Title: PF3D7_1349800 (GPN-loop GTPase 3), Plasmodium falciparum [Q8IDK1]

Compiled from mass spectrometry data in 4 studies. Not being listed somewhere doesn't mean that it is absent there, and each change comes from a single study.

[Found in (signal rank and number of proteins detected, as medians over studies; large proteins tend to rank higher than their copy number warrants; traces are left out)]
cultured cells; rank 1600 of 3800 (2 studies, 1500 to 1600)
cultured cells (Plasmodium falciparum with Homo sapiens); rank 1400 of 2600 (1 study)
asexual blood stage (Plasmodium falciparum with Homo sapiens); rank 2300 of 5900 (1 study)